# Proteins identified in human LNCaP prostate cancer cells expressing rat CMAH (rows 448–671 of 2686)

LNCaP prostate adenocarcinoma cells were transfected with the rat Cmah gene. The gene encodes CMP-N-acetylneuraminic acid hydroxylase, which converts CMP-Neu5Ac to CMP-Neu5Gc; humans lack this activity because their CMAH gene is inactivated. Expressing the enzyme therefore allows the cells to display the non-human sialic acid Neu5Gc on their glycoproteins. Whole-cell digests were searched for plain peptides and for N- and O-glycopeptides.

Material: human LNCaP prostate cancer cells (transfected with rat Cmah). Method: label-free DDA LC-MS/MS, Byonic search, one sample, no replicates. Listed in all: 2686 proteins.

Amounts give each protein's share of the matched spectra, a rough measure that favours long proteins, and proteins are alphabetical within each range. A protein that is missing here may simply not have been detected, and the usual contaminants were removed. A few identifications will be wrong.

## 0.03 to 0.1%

| Gene | Name |
| --- | --- |
| ABAT | 4-aminobutyrate aminotransferase, mitochondrial |
| ABCC1 | Multidrug resistance-associated protein 1 |
| ABCD3 | ATP-binding cassette sub-family D member 3 |
| ABHD10 | Palmitoyl-protein thioesterase ABHD10, mitochondrial |
| ABHD11 | sn-1-specific diacylglycerol lipase ABHD11 |
| ACADM | Medium-chain specific acyl-CoA dehydrogenase, mitochondrial |
| ACADS | Short-chain specific acyl-CoA dehydrogenase, mitochondrial |
| ACIN1 | Apoptotic chromatin condensation inducer in the nucleus |
| ACOT1 | Acyl-coenzyme A thioesterase 1 |
| ACOT9 | Acyl-coenzyme A thioesterase 9, mitochondrial |
| ACTL6A | Actin-like protein 6A |
| ADAM10 | Disintegrin and metalloproteinase domain-containing protein 10 |
| AHCTF1 | Protein ELYS |
| AKR1A1 | Aldo-keto reductase family 1 member A1 |
| ALDH2 | Aldehyde dehydrogenase, mitochondrial |
| ALDH4A1 | Delta-1-pyrroline-5-carboxylate dehydrogenase, mitochondrial |
| ALDOC | Fructose-bisphosphate aldolase C |
| ANP32A | Acidic leucine-rich nuclear phosphoprotein 32 family member A |
| ANXA7 | Annexin A7 |
| APEH | Acylamino-acid-releasing enzyme |
| APRT | Adenine phosphoribosyltransferase |
| ARCN1 | Coatomer subunit delta |
| ASPH | Aspartyl/asparaginyl beta-hydroxylase |
| ATP1B3 | Sodium/potassium-transporting ATPase subunit beta-3 |
| ATP2B1 | Plasma membrane calcium-transporting ATPase 1 |
| ATP5F1D | ATP synthase F(1) complex subunit delta, mitochondrial |
| ATP5PD | ATP synthase peripheral stalk subunit d, mitochondrial |
| ATP5PO | ATP synthase peripheral stalk subunit OSCP, mitochondrial |
| ATP6V1B2 | V-type proton ATPase subunit B, brain isoform |
| BAZ1B | Tyrosine-protein kinase BAZ1B |
| BLVRB | Flavin reductase (NADPH) |
| C3 | Complement C3 |
| CCDC47 | PAT complex subunit CCDC47 |
| CCT6A | T-complex protein 1 subunit zeta |
| CCT7 | T-complex protein 1 subunit eta |
| CFL1 | Cofilin-1 |
| CLIC1 | Chloride intracellular channel protein 1 |
| CLPB | Mitochondrial disaggregase |
| CLPP | ATP-dependent Clp protease proteolytic subunit, mitochondrial |
| COMT | Catechol O-methyltransferase |
| COPB2 | Coatomer subunit beta' |
| COPG1 | Coatomer subunit gamma-1 |
| COX4I1 | Cytochrome c oxidase subunit 4 isoform 1, mitochondrial |
| CTSB | Cathepsin B |
| CUL4B | Cullin-4B |
| CYB5R3 | NADH-cytochrome b5 reductase 3 |
| CYP51A1 | Lanosterol 14-alpha demethylase |
| DCXR | L-xylulose reductase |
| DDB1 | DNA damage-binding protein 1 |
| DDX1 | ATP-dependent RNA helicase DDX1 |
| DDX18 | ATP-dependent RNA helicase DDX18 |
| DDX42 | ATP-dependent RNA helicase DDX42 |
| DHCR24 | Delta(24)-sterol reductase |
| DHODH | Dihydroorotate dehydrogenase (quinone), mitochondrial |
| DHRS7B | Dehydrogenase/reductase SDR family member 7B |
| ECPAS | Proteasome adapter and scaffold protein ECM29 |
| EEF1D | Elongation factor 1-delta |
| EIF2S3 | Eukaryotic translation initiation factor 2 subunit 3 |
| EIF3C | Eukaryotic translation initiation factor 3 subunit C |
| EIF4G2 | Eukaryotic translation initiation factor 4 gamma 2 |
| EMC1 | ER membrane protein complex subunit 1 |
| ENDOD1 | Endonuclease domain-containing 1 protein |
| ERGIC1 | Endoplasmic reticulum-Golgi intermediate compartment protein 1 |
| ERP44 | Endoplasmic reticulum resident protein 44 |
| EZR | Ezrin |
| FAF2 | FAS-associated factor 2 |
| FARSB | Phenylalanine--tRNA ligase beta subunit |
| FKBP10 | Peptidyl-prolyl cis-trans isomerase FKBP10 |
| FLOT2 | Flotillin-2 |
| FUBP1 | Far upstream element-binding protein 1 |
| G3BP1 | Ras GTPase-activating protein-binding protein 1 |
| G6PD | Glucose-6-phosphate 1-dehydrogenase |
| GARS1 | Glycine--tRNA ligase |
| GFM1 | Elongation factor G, mitochondrial |
| GFM2 | Ribosome-releasing factor 2, mitochondrial |
| GOT1 | Aspartate aminotransferase, cytoplasmic |
| GPD2 | Glycerol-3-phosphate dehydrogenase, mitochondrial |
| GRHPR | Glyoxylate reductase/hydroxypyruvate reductase |
| GRPEL1 | GrpE protein homolog 1, mitochondrial |
| GRSF1 | G-rich sequence factor 1 |
| GSTK1 | Glutathione S-transferase kappa 1 |
| GTPBP4 | GTP-binding protein 4 |
| H2AX | Histone H2AX |
| HCFC1 | Host cell factor 1 |
| HDHD5 | Haloacid dehalogenase-like hydrolase domain-containing 5 |
| HEXA | Beta-hexosaminidase subunit alpha |
| HIBCH | 3-hydroxyisobutyryl-CoA hydrolase, mitochondrial |
| HUWE1 | E3 ubiquitin-protein ligase HUWE1 |
| IDH3B | Isocitrate dehydrogenase [NAD] subunit beta, mitochondrial |
| ILVBL | 2-hydroxyacyl-CoA lyase 2 |
| IQGAP1 | Ras GTPase-activating-like protein IQGAP1 |
| ITGB1 | Integrin beta-1 |
| IVD | Isovaleryl-CoA dehydrogenase, mitochondrial |
| KARS1 | Lysine--tRNA ligase |
| KLK3 | Prostate-specific antigen |
| LARS2 | Leucine--tRNA ligase, mitochondrial |
| LCP1 | Plastin-2 |
| LDHD | Probable D-lactate dehydrogenase, mitochondrial |
| LEMD3 | Inner nuclear membrane protein Man1 |
| LNPEP | Leucyl-cystinyl aminopeptidase |
| LONP2 | Lon protease homolog 2, peroxisomal |
| LSS | Lanosterol synthase |
| MAN2B1 | Lysosomal alpha-mannosidase |
| MARS1 | Methionine--tRNA ligase, cytoplasmic |
| MCM7 | DNA replication licensing factor MCM7 |
| ME1 | NADP-dependent malic enzyme |
| MMAB | Corrinoid adenosyltransferase MMAB |
| MRPL1 | Large ribosomal subunit protein uL1m |
| MRPL13 | Large ribosomal subunit protein uL13m |
| MRPL15 | Large ribosomal subunit protein uL15m |
| MRPL37 | Large ribosomal subunit protein mL37 |
| MRPL38 | Large ribosomal subunit protein mL38 |
| MRPS27 | Small ribosomal subunit protein mS27 |
| MRTO4 | mRNA turnover protein 4 homolog |
| MT-CO2 | Cytochrome c oxidase subunit 2 |
| MTHFD1L | Monofunctional C1-tetrahydrofolate synthase, mitochondrial |
| MTX2 | Metaxin-2 |
| NAMPT | Nicotinamide phosphoribosyltransferase |
| NAPA | Alpha-soluble NSF attachment protein |
| NAPRT | Nicotinate phosphoribosyltransferase |
| NARS1 | Asparagine--tRNA ligase, cytoplasmic |
| NDUFA12 | NADH dehydrogenase [ubiquinone] 1 alpha subcomplex subunit 12 |
| NDUFA8 | NADH dehydrogenase [ubiquinone] 1 alpha subcomplex subunit 8 |
| NDUFB7 | NADH dehydrogenase [ubiquinone] 1 beta subcomplex subunit 7 |
| NDUFB9 | NADH dehydrogenase [ubiquinone] 1 beta subcomplex subunit 9 |
| NIPSNAP1 | Protein NipSnap homolog 1 |
| NOLC1 | Nucleolar and coiled-body phosphoprotein 1 |
| NT5DC2 | 5'-nucleotidase domain-containing protein 2 |
| NUDT19 | Acyl-coenzyme A diphosphatase NUDT19 |
| NUP160 | Nuclear pore complex protein Nup160 |
| NXF1 | Nuclear RNA export factor 1 |
| PAK2 | Serine/threonine-protein kinase PAK 2 |
| PCBP2 | Poly(rC)-binding protein 2 |
| PCCB | Propionyl-CoA carboxylase beta chain, mitochondrial |
| PDCD11 | Protein RRP5 homolog |
| PDCD6IP | Programmed cell death 6-interacting protein |
| PDHX | Pyruvate dehydrogenase protein X component, mitochondrial |
| PEBP1 | Phosphatidylethanolamine-binding protein 1 |
| PELP1 | Proline-, glutamic acid- and leucine-rich protein 1 |
| PLXNB2 | Plexin-B2 |
| PMPCA | Mitochondrial-processing peptidase subunit alpha |
| PMPCB | Mitochondrial-processing peptidase subunit beta |
| PNPT1 | Polyribonucleotide nucleotidyltransferase 1, mitochondrial |
| POR | NADPH--cytochrome P450 reductase |
| PPOX | Protoporphyrinogen oxidase |
| PRDX5 | Peroxiredoxin-5, mitochondrial |
| PRKAR2A | cAMP-dependent protein kinase type II-alpha regulatory subunit |
| PRPF6 | Pre-mRNA-processing factor 6 |
| PSMB4 | Proteasome subunit beta type-4 |
| PSMC4 | 26S proteasome regulatory subunit 6B |
| PSMC5 | 26S proteasome regulatory subunit 8 |
| PSMC6 | 26S proteasome regulatory subunit 10B |
| PSMD1 | 26S proteasome non-ATPase regulatory subunit 1 |
| PSMD12 | 26S proteasome non-ATPase regulatory subunit 12 |
| PSMD3 | 26S proteasome non-ATPase regulatory subunit 3 |
| PSMD6 | 26S proteasome non-ATPase regulatory subunit 6 |
| PSPC1 | Paraspeckle component 1 |
| PTPRF | Receptor-type tyrosine-protein phosphatase F |
| PYCR2 | Pyrroline-5-carboxylate reductase 2 |
| PYGB | Glycogen phosphorylase, brain form |
| RAB10 | Ras-related protein Rab-10 |
| RAB2A | Ras-related protein Rab-2A |
| RAB3B | Ras-related protein Rab-3B |
| RAB5C | Ras-related protein Rab-5C |
| RAD23B | UV excision repair protein RAD23 homolog B |
| RALY | RNA-binding protein Raly |
| RBBP4 | Histone-binding protein RBBP4 |
| RBM39 | RNA-binding protein 39 |
| RCC1 | Regulator of chromosome condensation |
| RDH11 | Retinol dehydrogenase 11 |
| RPA1 | Replication protein A 70 kDa DNA-binding subunit |
| RPF2 | Ribosome production factor 2 homolog |
| RPL10 | Large ribosomal subunit protein uL16 |
| RPL17 | Large ribosomal subunit protein uL22 |
| RPL18A | Large ribosomal subunit protein eL20 |
| RPL23 | Large ribosomal subunit protein uL14 |
| RPL5 | Large ribosomal subunit protein uL18 |
| RPL6 | Large ribosomal subunit protein eL6 |
| RPL7 | Large ribosomal subunit protein uL30 |
| RPS10 | Small ribosomal subunit protein eS10 |
| RPS11 | Small ribosomal subunit protein uS17 |
| RPS2 | Small ribosomal subunit protein uS5 |
| RPS5 | Small ribosomal subunit protein uS7 |
| RPS7 | Small ribosomal subunit protein eS7 |
| RPS8 | Small ribosomal subunit protein eS8 |
| RPS9 | Small ribosomal subunit protein uS4 |
| RPSA | Small ribosomal subunit protein uS2 |
| RRS1 | Ribosome biogenesis regulatory protein homolog |
| RSL1D1 | Ribosomal L1 domain-containing protein 1 |
| RTN4 | Reticulon-4 |
| RUVBL1 | RuvB-like 1 |
| SAFB | Scaffold attachment factor B1 |
| SCFD1 | Sec1 family domain-containing protein 1 |
| SDHB | Succinate dehydrogenase [ubiquinone] iron-sulfur subunit, mitochondrial |
| SEC31A | Protein transport protein Sec31A |
| SF3A3 | Splicing factor 3A subunit 3 |
| SGSH | N-sulphoglucosamine sulphohydrolase |
| SLC3A2 | Amino acid transporter heavy chain SLC3A2 |
| SMC3 | Structural maintenance of chromosomes protein 3 |
| SMCHD1 | Structural maintenance of chromosomes flexible hinge domain-containing protein 1 |
| SNTB2 | Beta-2-syntrophin |
| SRSF3 | Serine/arginine-rich splicing factor 3 |
| SSB | Lupus La protein |
| SSR2 | Translocon-associated protein subunit beta |
| STEAP2 | Metalloreductase STEAP2 |
| STT3A | Dolichyl-diphosphooligosaccharide--protein glycosyltransferase subunit STT3A |
| SUCLA2 | Succinate--CoA ligase [ADP-forming] subunit beta, mitochondrial |
| SUCLG1 | Succinate--CoA ligase [ADP/GDP-forming] subunit alpha, mitochondrial |
| TBRG4 | FAST kinase domain-containing protein 4 |
| TMED2 | Transmembrane emp24 domain-containing protein 2 |
| TMED9 | Transmembrane emp24 domain-containing protein 9 |
| TOMM40 | Mitochondrial import receptor subunit TOM40 homolog |
| TTLL12 | Tubulin--tyrosine ligase-like protein 12 |
| TUBB4B | Tubulin beta-4B chain |
| TXNDC5 | Thioredoxin domain-containing protein 5 |
| TXNRD1 | Thioredoxin reductase 1, cytoplasmic |
| TXNRD2 | Thioredoxin reductase 2, mitochondrial |
| U2AF2 | Splicing factor U2AF 65 kDa subunit |
| USO1 | General vesicular transport factor p115 |
| USP14 | Ubiquitin carboxyl-terminal hydrolase 14 |
| VAPA | Vesicle-associated membrane protein-associated protein A |
| WDR1 | WD repeat-containing protein 1 |
| YARS1 | Tyrosine--tRNA ligase, cytoplasmic |
| YWHAG | 14-3-3 protein gamma |